**Glycine max LOC100810476 (glycine--tRNA ligase) [I1KZJ9]**

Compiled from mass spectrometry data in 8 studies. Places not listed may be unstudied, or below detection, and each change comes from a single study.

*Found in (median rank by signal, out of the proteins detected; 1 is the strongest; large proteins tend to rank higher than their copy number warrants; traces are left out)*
  radicle	rank 190 of 3100 (1 study)
  root	rank 340 of 5500 (1 study)
  tofu	rank 230 of 1300 (1 study)
  leaf	rank 350 of 1900 (3 studies, 83 to 720)
  seed	rank 490 of 3500 (1 study)
  alternative protein food	rank 610 of 4300 (1 study)
  miso (microbial community with Glycine max)	rank 320 of 1200 (1 study)
  tempeh (microbial community with Glycine max)	rank 540 of 1100 (1 study)